PP_1322, Lipoprotein, putative in Pseudomonas putida

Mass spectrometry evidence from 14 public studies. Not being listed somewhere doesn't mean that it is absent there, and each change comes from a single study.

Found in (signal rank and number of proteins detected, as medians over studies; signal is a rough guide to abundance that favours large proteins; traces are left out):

- cultured cells	no. 730 of 2000 (14 studies, middle half 660 to 810)

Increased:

- Pseudomonas putida KT2440 CRISPRi strains engineered for isoprenol production | CRISPRi PP_0368+PP_0751+PP_0813 vs control strain | 1.5× (n=3)
- Pseudomonas putida KT2440 CRISPRi strains engineered for isoprenol production | CRISPRi PP_0368+PP_0751+PP_4189 vs control strain | 1.6× (n=3)
- Pseudomonas putida KT2440 CRISPRi strains engineered for isoprenol production | CRISPRi PP_0812+PP_0813+PP_0814 vs control strain | 1.5× (n=3)